**Triticum aestivum Adenylosuccinate synthetase, chloroplastic (PURA)**

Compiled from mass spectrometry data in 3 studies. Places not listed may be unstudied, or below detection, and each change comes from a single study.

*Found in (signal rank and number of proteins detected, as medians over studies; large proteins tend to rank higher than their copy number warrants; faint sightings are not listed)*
* root: #600 of 6100 (1 study)
* aleurone: #240 of 810 (1 study)
* sub-aleurone: #260 of 710 (1 study)
* endosperm transfer cells: #360 of 900 (1 study)
* starchy endosperm: #350 of 830 (1 study)
* sourdough (microbial community with Triticum aestivum): #1300 of 2500 (1 study)